## Protein composition of skeletal muscle from young control mice (C57BL/6N littermates) [1-368 of 3685]

Skeletal muscle was taken from control littermates of mice that overexpress mitochondrial transcription factor A (TFAM). The tissue was ground, digested and measured by isobaric-tag mass spectrometry. The animals are young, because their overexpressing littermates die early after birth.

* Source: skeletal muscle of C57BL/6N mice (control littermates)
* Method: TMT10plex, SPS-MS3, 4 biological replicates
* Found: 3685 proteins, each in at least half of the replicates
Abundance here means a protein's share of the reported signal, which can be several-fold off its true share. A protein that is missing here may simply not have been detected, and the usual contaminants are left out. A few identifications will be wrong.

rank,gene,name,abundance (%)
1,Ttn,Titin,11
2,Myh4,Myosin-4,8.9
3,Neb,Nebulin,3.7
4,Gapdh,Glyceraldehyde-3-phosphate dehydrogenase,1.6
5,Ckm,Creatine kinase M-type,1.6
6,Myl1,"Myosin light chain 1/3, skeletal muscle isoform",1.5
7,Myl11,Myosin regulatory light chain 11,1.3
8,Tpm1,Tropomyosin alpha-1 chain,0.87
9,Aldoa,Fructose-bisphosphate aldolase A,0.77
10,Pvalb,Parvalbumin alpha,0.77
11,Myom1,Myomesin-1,0.74
12,Myh1,Myosin-1,0.7
13,Ahnak,AHNAK nucleoprotein,0.68
14,Col1a1,Collagen alpha-1(I) chain,0.67
15,Myh2,Myosin-2,0.63
16,Plec,Plectin,0.62
17,Mybpc2,"Myosin-binding protein C, fast-type",0.62
18,Tnnt3,"Troponin T, fast skeletal muscle",0.59
19,Tpm2,Tropomyosin beta chain,0.58
20,Pygm,"Glycogen phosphorylase, muscle form",0.53
21,Acta1,"Actin, alpha skeletal muscle",0.51
22,Myom2,Myomesin 2,0.5
23,Actn3,Alpha-actinin-3,0.49
24,Atp2a1,Sarcoplasmic/endoplasmic reticulum calcium ATPase 1,0.48
25,Actn2,Alpha-actinin-2,0.48
26,Alb,Albumin,0.48
27,Flnc,Filamin-C,0.47
28,Mdh2,"Malate dehydrogenase, mitochondrial",0.45
29,Obscn,Obscurin,0.42
30,Tnni2,"Troponin I, fast skeletal muscle",0.42
31,Pkm,Pyruvate kinase PKM,0.39
32,Myh3,Myosin-3,0.38
33,Hadha,"Trifunctional enzyme subunit alpha, mitochondrial",0.37
34,Hspa8,Heat shock cognate 71 kDa protein,0.37
35,Naca,"Nascent polypeptide-associated complex subunit alpha, muscle-specific form",0.35
36,Eno3,Beta-enolase,0.34
37,Atp5f1a,"ATP synthase F(1) complex subunit alpha, mitochondrial",0.33
38,Pgam2,Phosphoglycerate mutase 2,0.31
39,Col6a3,Collagen alpha-3(VI) chain,0.3
40,Actb,"Actin, cytoplasmic 1",0.3
41,Col1a2,Collagen alpha-2(I) chain,0.29
42,Pgk1,Phosphoglycerate kinase 1,0.27
43,Dcn,Decorin,0.25
44,Aco2,"Aconitate hydratase, mitochondrial",0.25
45,Tpi1,Triosephosphate isomerase,0.24
46,Eef1a1,Elongation factor 1-alpha 1,0.24
47,Pgm1,Phosphoglucomutase-1,0.24
48,Tnnc2,"Troponin C, skeletal muscle",0.23
49,Atp5pd,"ATP synthase peripheral stalk subunit d, mitochondrial",0.22
50,Hspa5,Endoplasmic reticulum chaperone BiP,0.22
51,Slc25a4,ADP/ATP translocase 1,0.21
52,Ryr1,Ryanodine receptor 1,0.2
53,Atp5f1b,"ATP synthase F(1) complex catalytic subunit beta, mitochondrial",0.2
54,Eef2,Elongation factor 2,0.2
55,Gm20425,,0.19
56,Casq1,Calsequestrin-1,0.19
57,Mybpc1,"Myosin-binding protein C, slow-type",0.18
58,Anxa6,Annexin,0.18
59,Dmd,Dystrophin,0.18
60,Des,Desmin,0.18
61,Hspd1,"60 kDa heat shock protein, mitochondrial",0.17
62,Mybph,Myosin-binding protein H,0.17
63,Myh9,Myosin-9,0.17
64,Got2,"Aspartate aminotransferase, mitochondrial",0.16
65,Hsp90ab1,Heat shock protein HSP 90-beta,0.16
66,Ak1,Adenylate kinase isoenzyme 1,0.16
67,Gpi,Glucose-6-phosphate isomerase,0.15
68,Ckmt2,"Creatine kinase S-type, mitochondrial",0.15
69,Eno1,Alpha-enolase,0.15
70,Sptan1,"Spectrin alpha chain, non-erythrocytic 1",0.15
71,Lama2,Laminin subunit alpha-2,0.14
72,Vdac1,Non-selective voltage-gated ion channel VDAC1,0.14
73,Rps6,Small ribosomal subunit protein eS6,0.14
74,Uqcrc2,"Cytochrome b-c1 complex subunit 2, mitochondrial",0.14
75,Vcp,Transitional endoplasmic reticulum ATPase,0.14
76,Pfkm,"ATP-dependent 6-phosphofructokinase, muscle type",0.13
77,Suclg1,"Succinate--CoA ligase [ADP/GDP-forming] subunit alpha, mitochondrial",0.13
78,Rps3a,Small ribosomal subunit protein eS1,0.13
79,Srl,Sarcalumenin,0.13
80,Hspa9,"Stress-70 protein, mitochondrial",0.12
81,Hspg2,Basement membrane-specific heparan sulfate proteoglycan core protein,0.12
82,Agl,Glycogen debranching enzyme,0.12
83,Cmya5,Cardiomyopathy-associated protein 5,0.12
84,Flna,Filamin-A,0.12
85,Klhl41,Kelch-like protein 41,0.12
86,Ndrg2,Protein NDRG2,0.12
87,Acadvl,"Very long-chain specific acyl-CoA dehydrogenase, mitochondrial",0.12
88,Tln1,Talin-1,0.12
89,Adss1,Adenylosuccinate synthetase isozyme 1,0.12
90,Eprs1,Bifunctional glutamate/proline--tRNA ligase,0.12
91,Atp5f1c,"ATP synthase F(1) complex subunit gamma, mitochondrial",0.12
92,Eef1a2,Elongation factor 1-alpha 2,0.12
93,Dync1h1,Cytoplasmic dynein 1 heavy chain 1,0.12
94,Vim,Vimentin,0.11
95,Lamb1,Laminin subunit beta-1,0.11
96,Park7,Parkinson disease protein 7 homolog,0.11
97,Fabp4,"Fatty acid-binding protein, adipocyte",0.11
98,Mdh1,"Malate dehydrogenase, cytoplasmic",0.11
99,Lmna,Prelamin-A/C,0.1
100,Rpl11,Large ribosomal subunit protein uL5,0.1
101,Immt,MICOS complex subunit Mic60,0.1
102,Nrap,Nebulin-related-anchoring protein,0.1
103,Sptb,"Spectrin beta chain, erythrocytic",0.1
104,Ampd1,AMP deaminase 1,0.097
105,Mbp,Myelin basic protein,0.097
106,Myoz1,Myozenin-1,0.096
107,Tufm,"Elongation factor Tu, mitochondrial",0.096
108,H1-3,Histone H1.3,0.096
109,Ldha,L-lactate dehydrogenase A chain,0.095
110,Apoa1,Apolipoprotein A-I,0.095
111,Map4,Microtubule-associated protein,0.094
112,Col6a2,Collagen alpha-2(VI) chain,0.094
113,Pdia3,Protein disulfide-isomerase A3,0.093
114,Col6a1,Collagen alpha-1(VI) chain,0.093
115,Myot,Myotilin,0.093
116,Gpd2,"Glycerol-3-phosphate dehydrogenase, mitochondrial",0.093
117,Ogdh,2-oxoglutarate dehydrogenase complex component E1,0.091
118,Idh3a,"Isocitrate dehydrogenase [NAD] subunit alpha, mitochondrial",0.091
119,Col12a1,Collagen alpha-1(XII) chain,0.09
120,Stip1,Stress-induced-phosphoprotein 1,0.089
121,Sucla2,"Succinate--CoA ligase [ADP-forming] subunit beta, mitochondrial",0.088
122,Atp1a2,Sodium/potassium-transporting ATPase subunit alpha-2,0.088
123,Got1,"Aspartate aminotransferase, cytoplasmic",0.087
124,Plin4,Perilipin-4,0.087
125,Synpo2,Synaptopodin-2,0.087
126,Ndufa5,NADH dehydrogenase [ubiquinone] 1 alpha subcomplex subunit 5,0.087
127,Cfl2,Cofilin-2,0.087
128,Uqcrc1,"Cytochrome b-c1 complex subunit 1, mitochondrial",0.086
129,Clip1,CAP-GLY domain containing linker protein 1,0.084
130,Rpl10a,Ribosomal protein,0.084
131,Ldb3,LIM domain-binding protein 3,0.083
132,Hspb1,Heat shock protein beta-1,0.083
133,Sptbn1,"Spectrin beta chain, non-erythrocytic 1",0.083
134,Myh11,Myosin-11,0.082
135,Gys1,"Glycogen [starch] synthase, muscle",0.081
136,Ppia,Peptidyl-prolyl cis-trans isomerase A,0.08
137,Xirp2,Xin actin-binding repeat-containing protein 2,0.08
138,Fhl1,Four and a half LIM domains protein 1,0.079
139,Ca3,Carbonic anhydrase 3,0.079
140,Hadhb,"Trifunctional enzyme subunit beta, mitochondrial",0.079
141,Acyp2,Acylphosphatase-2,0.079
142,Synm,Synemin,0.078
143,Fxr1,RNA-binding protein FXR1,0.078
144,Unc45b,Protein unc-45 homolog B,0.078
145,Gpd1,"Glycerol-3-phosphate dehydrogenase [NAD(+)], cytoplasmic",0.078
146,Lamc1,Laminin subunit gamma-1,0.077
147,Cacna2d1,Voltage-dependent calcium channel subunit alpha-2/delta-1,0.076
148,Slc25a12,"Electrogenic aspartate/glutamate antiporter SLC25A12, mitochondrial",0.076
149,Snta1,Alpha-1-syntrophin,0.075
150,Bin1,Myc box-dependent-interacting protein 1,0.074
151,Mypn,Myopalladin,0.074
152,Fbn1,Fibrillin-1,0.074
153,Idh3b,Isocitrate dehydrogenase,0.074
154,Hspa4,Heat shock 70 kDa protein 4,0.074
155,Dld,"Dihydrolipoyl dehydrogenase, mitochondrial",0.074
156,Rps3,Small ribosomal subunit protein uS3,0.073
157,Etfa,"Electron transfer flavoprotein subunit alpha, mitochondrial",0.073
158,Ttr,Transthyretin,0.073
159,Hnrnpa3,Heterogeneous nuclear ribonucleoprotein A3,0.072
160,Col14a1,Collagen alpha-1(XIV) chain,0.072
161,Tpm3,Tropomyosin alpha-3 chain,0.072
162,Mthfd1,"C-1-tetrahydrofolate synthase, cytoplasmic",0.071
163,Tubb4b,Tubulin beta-4B chain,0.07
164,Cfl1,Cofilin-1,0.07
165,Ktn1,Kinectin,0.07
166,Kera,Keratocan,0.07
167,Ywhae,14-3-3 protein epsilon,0.069
168,Tmod4,Tropomodulin-4,0.069
169,Sod1,Superoxide dismutase [Cu-Zn],0.069
170,Pdhb,"Pyruvate dehydrogenase E1 component subunit beta, mitochondrial",0.069
171,Cox5b,"Cytochrome c oxidase subunit 5B, mitochondrial",0.069
172,Vcl,Vinculin,0.069
173,Cct2,T-complex protein 1 subunit beta,0.069
174,Mtco2,Cytochrome c oxidase subunit 2,0.068
175,Lmnb1,Lamin-B1,0.068
176,Anxa5,Annexin A5,0.068
177,Speg,Striated muscle-specific serine/threonine-protein kinase,0.067
178,Fh,"Fumarate hydratase, mitochondrial",0.067
179,Fkbp3,Peptidyl-prolyl cis-trans isomerase FKBP3,0.066
180,Hdlbp,Vigilin,0.065
181,Etfb,Electron transfer flavoprotein subunit beta,0.064
182,Serbp1,SERPINE1 mRNA-binding protein 1,0.064
183,Ndufs1,"NADH-ubiquinone oxidoreductase 75 kDa subunit, mitochondrial",0.064
184,Rps13,Small ribosomal subunit protein uS15,0.064
185,Serpina1d,Alpha-1-antitrypsin 1-4,0.063
186,Tuba4a,Tubulin alpha-4A chain,0.063
187,Calm3/Calm2/Calm1,Calmodulin-3,0.063
188,Fga,Fibrinogen alpha chain,0.063
189,Serpinh1,Serpin H1,0.063
190,Tln2,Talin-2,0.063
191,Prdx1,Peroxiredoxin-1,0.062
192,Rpl4,Large ribosomal subunit protein uL4,0.061
193,Smyd1,Histone-lysine N-methyltransferase Smyd1,0.061
194,Cavin1,Caveolae-associated protein 1,0.06
195,Snd1,Staphylococcal nuclease domain-containing protein 1,0.06
196,Rpl5,Large ribosomal subunit protein uL18,0.06
197,Psmd11,26S proteasome non-ATPase regulatory subunit 11,0.06
198,Acadl,"Long-chain specific acyl-CoA dehydrogenase, mitochondrial",0.059
199,Nid1,Nidogen-1,0.059
200,Ppib,Peptidyl-prolyl cis-trans isomerase B,0.058
201,Eif4a1,Eukaryotic initiation factor 4A-I,0.058
202,Ugp2,UTP--glucose-1-phosphate uridylyltransferase,0.058
203,Calr,Calreticulin,0.058
204,Nme2,Nucleoside diphosphate kinase B,0.058
205,Ndufa10,"NADH dehydrogenase [ubiquinone] 1 alpha subcomplex subunit 10, mitochondrial",0.058
206,Cox6c,Cytochrome c oxidase subunit 6C,0.057
207,Trim72,Tripartite motif-containing protein 72,0.057
208,Eef1g,Elongation factor 1-gamma,0.057
209,Eef1d,Elongation factor 1-delta,0.056
210,Pdlim5,ENH isoform 1e,0.056
211,Rpl6,Large ribosomal subunit protein eL6,0.056
212,Ppp1r3a,Protein phosphatase 1 regulatory subunit 3A,0.056
213,Ndufs5,NADH dehydrogenase [ubiquinone] iron-sulfur protein 5,0.055
214,Lum,Lumican,0.055
215,Ndufv1,"NADH dehydrogenase [ubiquinone] flavoprotein 1, mitochondrial",0.054
216,Myoz2,Myozenin-2,0.054
217,Rpl21,Large ribosomal subunit protein eL21,0.054
218,Ndufs3,"NADH dehydrogenase [ubiquinone] iron-sulfur protein 3, mitochondrial",0.054
219,Ndufs8,"NADH dehydrogenase [ubiquinone] iron-sulfur protein 8, mitochondrial",0.053
220,Calu,Calumenin,0.053
221,Capzb,F-actin-capping protein subunit beta,0.053
222,Hnrnpa2b1,Heterogeneous nuclear ribonucleoproteins A2/B1,0.053
223,Etfdh,"Electron transfer flavoprotein-ubiquinone oxidoreductase, mitochondrial",0.053
224,Tkt,Transketolase,0.052
225,Cisd1,CDGSH iron-sulfur domain-containing protein 1,0.052
226,Gstm1,Glutathione S-transferase Mu 1,0.052
227,Rpl7a,Large ribosomal subunit protein eL8,0.052
228,Coq8a,"Atypical kinase COQ8A, mitochondrial",0.052
229,Cox4i1,"Cytochrome c oxidase subunit 4 isoform 1, mitochondrial",0.052
230,Acsl1,Long-chain-fatty-acid--CoA ligase 1,0.051
231,Vapa,Vesicle-associated membrane protein-associated protein A,0.051
232,Tpt1,Translationally-controlled tumor protein,0.051
233,Pzp,Pregnancy zone protein,0.051
234,Akr1b1,Aldo-keto reductase family 1 member B1,0.051
235,Vdac3,Non-selective voltage-gated ion channel VDAC3,0.05
236,Mb,Myoglobin,0.05
237,Lama4,Laminin subunit alpha-4,0.05
238,Rpl28,Large ribosomal subunit protein eL28,0.05
239,C3,Complement C3,0.05
240,Syncrip,Heterogeneous nuclear ribonucleoprotein Q,0.049
241,Pdha1,"Pyruvate dehydrogenase E1 component subunit alpha, somatic form, mitochondrial",0.049
242,Serpina3k,"Serine (or cysteine) peptidase inhibitor, clade A, member 3K",0.049
243,Dlat,"Dihydrolipoyllysine-residue acetyltransferase component of pyruvate dehydrogenase complex, mitochondrial",0.049
244,Taldo1,Transaldolase,0.049
245,H3c2,Histone H3.2,0.049
246,Apoa4,Apolipoprotein A-IV,0.049
247,Gars1,Glycine--tRNA ligase,0.049
248,Eif3a,Eukaryotic translation initiation factor 3 subunit A,0.049
249,Uba1,Ubiquitin-like modifier-activating enzyme 1,0.048
250,Gsn,Gelsolin,0.048
251,Cs,"Citrate synthase, mitochondrial",0.048
252,Hk2,Hexokinase-2,0.048
253,Eci1,"Enoyl-CoA delta isomerase 1, mitochondrial",0.048
254,Hnrnpk,Heterogeneous nuclear ribonucleoprotein K,0.048
255,Tmod1,Tropomodulin-1,0.048
256,Uqcrb,Cytochrome b-c1 complex subunit 7,0.047
257,Cycs,"Cytochrome c, somatic",0.047
258,Cct5,T-complex protein 1 subunit epsilon,0.047
259,Eif5a/Eif5a2,Eukaryotic translation initiation factor 5A-1,0.047
260,Sdha,"Succinate dehydrogenase [ubiquinone] flavoprotein subunit, mitochondrial",0.047
261,Msn,Moesin,0.047
262,Rps2,Small ribosomal subunit protein uS5,0.047
263,Xirp1,Xin actin-binding repeat-containing protein 1,0.046
264,Anxa2,Annexin A2,0.046
265,Flnb,Filamin-B,0.046
266,Ehd2,EH domain-containing protein 2,0.046
267,Pa2g4,Proliferation-associated protein 2G4,0.046
268,Gstp1/Gstp2,Glutathione S-transferase P 1,0.046
269,Cct6a,T-complex protein 1 subunit zeta,0.046
270,Tuba1a,Tubulin alpha-1A chain,0.046
271,Myo18a,Unconventional myosin-XVIIIa,0.045
272,Prdx5,"Peroxiredoxin-5, mitochondrial",0.045
273,Capza2,F-actin-capping protein subunit alpha-2,0.045
274,H1-0,Histone H1.0,0.045
275,Eif4g1,Eukaryotic translation initiation factor 4 gamma 1,0.045
276,Rpl26,Large ribosomal subunit protein uL24,0.045
277,Ppp2r1a,Serine/threonine-protein phosphatase 2A 65 kDa regulatory subunit A alpha isoform,0.044
278,Rps4x,Small ribosomal subunit protein eS4,0.044
279,Stim1,Stromal interaction molecule 1,0.044
280,Uqcrfs1,"Cytochrome b-c1 complex subunit Rieske, mitochondrial",0.044
281,Cct8,T-complex protein 1 subunit theta,0.044
282,Cox6b1,Cytochrome c oxidase subunit 6B1,0.044
283,Phb1,Prohibitin 1,0.044
284,Jph1,Junctophilin-1,0.044
285,Wdr1,WD repeat-containing protein 1,0.044
286,Pdhx,"Pyruvate dehydrogenase protein X component, mitochondrial",0.044
287,Ncl,Nucleolin,0.043
288,Rps18,Small ribosomal subunit protein uS13,0.043
289,Pabpc4,Polyadenylate-binding protein,0.043
290,Rps7,Small ribosomal subunit protein eS7,0.043
291,Pdlim7,PDZ and LIM domain 7,0.043
292,Ivd,"Isovaleryl-CoA dehydrogenase, mitochondrial",0.043
293,Rps15a,Small ribosomal subunit protein uS8,0.042
294,Lrpprc,"Leucine-rich PPR motif-containing protein, mitochondrial",0.042
295,Ndufs6,"NADH dehydrogenase [ubiquinone] iron-sulfur protein 6, mitochondrial",0.042
296,Cryab,Alpha-crystallin B chain,0.042
297,Pdlim3,PDZ and LIM domain protein 3,0.042
298,Cacnb1,Voltage-dependent L-type calcium channel subunit beta-1,0.042
299,Col6a6,Collagen alpha-6(VI) chain,0.042
300,Mug1,Murinoglobulin-1,0.041
301,Chchd3,MICOS complex subunit Mic19,0.041
302,Lmod3,Leiomodin-3,0.041
303,Lmnb2,Lamin-B2,0.041
304,Cct7,T-complex protein 1 subunit eta,0.041
305,Ddx5,Probable ATP-dependent RNA helicase DDX5,0.04
306,Apool,MICOS complex subunit Mic27,0.04
307,Rpl10/Rpl10l,Large ribosomal subunit protein uL16,0.04
308,Rpl13a,Large ribosomal subunit protein uL13,0.04
309,Ckap4,Cytoskeleton-associated protein 4,0.04
310,Phpt1,14 kDa phosphohistidine phosphatase,0.04
311,Cltc,Clathrin heavy chain 1,0.04
312,Lamb2,Laminin subunit beta-2,0.039
313,Prkar2a,cAMP-dependent protein kinase type II-alpha regulatory subunit,0.039
314,Cct4,T-complex protein 1 subunit delta,0.039
315,Svil,Supervillin,0.039
316,Cct3,T-complex protein 1 subunit gamma,0.039
317,Rps17,Small ribosomal subunit protein eS17,0.039
318,Rps16,Small ribosomal subunit protein uS9,0.038
319,Pebp1,Phosphatidylethanolamine-binding protein 1,0.038
320,Fgb,Fibrinogen beta chain,0.038
321,Rpl30,Large ribosomal subunit protein eL30,0.038
322,Ndufb9,NADH dehydrogenase [ubiquinone] 1 beta subcomplex subunit 9,0.038
323,Tnxb,Tenascin X,0.038
324,Ppp1r12b,Protein phosphatase 1 regulatory subunit 12B,0.038
325,Atp5pb,"ATP synthase peripheral stalk subunit b, mitochondrial",0.038
326,Ube2l3,Ubiquitin-conjugating enzyme E2 L3,0.037
327,Psmc3,26S proteasome regulatory subunit 6A,0.037
328,Anxa1,Annexin A1,0.037
329,Uso1,General vesicular transport factor p115,0.037
330,Acads,"Short-chain specific acyl-CoA dehydrogenase, mitochondrial",0.037
331,Nap1l4,Nucleosome assembly protein 1-like 4,0.037
332,Kif5b,Kinesin-1 heavy chain,0.037
333,Ndufv2,"NADH dehydrogenase [ubiquinone] flavoprotein 2, mitochondrial",0.037
334,Myom3,Myomesin-3,0.037
335,Ran,GTP-binding nuclear protein Ran,0.037
336,Cox5a,"Cytochrome c oxidase subunit 5A, mitochondrial",0.036
337,Prx,Periaxin,0.036
338,Ube2n,Ubiquitin-conjugating enzyme E2 N,0.036
339,Yars,Tyrosine--tRNA ligase,0.036
340,Phb2,Prohibitin-2,0.036
341,Lgals1,Galectin-1,0.036
342,Actn1,Alpha-actinin-1,0.036
343,Slc25a11,Mitochondrial 2-oxoglutarate/malate carrier protein,0.036
344,Stac3,SH3 and cysteine-rich domain-containing protein 3,0.036
345,Tppp3,Tubulin polymerization-promoting protein family member 3,0.035
346,Hnrnpm,Heterogeneous nuclear ribonucleoprotein M,0.035
347,Ndufb5,"NADH dehydrogenase [ubiquinone] 1 beta subcomplex subunit 5, mitochondrial",0.035
348,Ndufs2,"NADH dehydrogenase [ubiquinone] iron-sulfur protein 2, mitochondrial",0.035
349,Sdhb,"Succinate dehydrogenase [ubiquinone] iron-sulfur subunit, mitochondrial",0.035
350,Dlst,"Dihydrolipoyllysine-residue succinyltransferase component of 2-oxoglutarate dehydrogenase complex, mitochondrial",0.035
351,Cand2,Cullin-associated NEDD8-dissociated protein 2,0.035
352,Psma2,Proteasome subunit alpha type-2,0.034
353,Vdac2,Non-selective voltage-gated ion channel VDAC2,0.034
354,Crat,Carnitine O-acetyltransferase,0.034
355,Psma7,Proteasome subunit alpha type-7,0.034
356,Psmc5,26S proteasome regulatory subunit 8,0.034
357,Myh10,Myosin-10,0.034
358,Sfpq,"Splicing factor, proline- and glutamine-rich",0.034
359,Ndufa6,NADH dehydrogenase [ubiquinone] 1 alpha subcomplex subunit 6,0.034
360,Rpl27,Large ribosomal subunit protein eL27,0.034
361,Postn,Periostin,0.034
362,Tcp1,T-complex protein 1 subunit alpha,0.034
363,Synpo2l,Synaptopodin 2-like protein,0.034
364,Aldh2,"Aldehyde dehydrogenase, mitochondrial",0.034
365,Kgd4,Alpha-ketoglutarate dehydrogenase component 4,0.034
366,Ehd4,EH domain-containing protein 4,0.034
367,Lap3,Cytosol aminopeptidase,0.034
368,Dctn1,Dynactin subunit 1,0.033

Titin, nebulin and the fast myosin Myh4 lead the list, together with fast troponins, parvalbumin and glycolytic enzymes such as GAPDH, aldolase and muscle phosphorylase, which is typical of fast glycolytic fibres. Embryonic myosin (Myh3) is still detectable, consistent with young muscle. Collagens and decorin come from the connective tissue sheaths.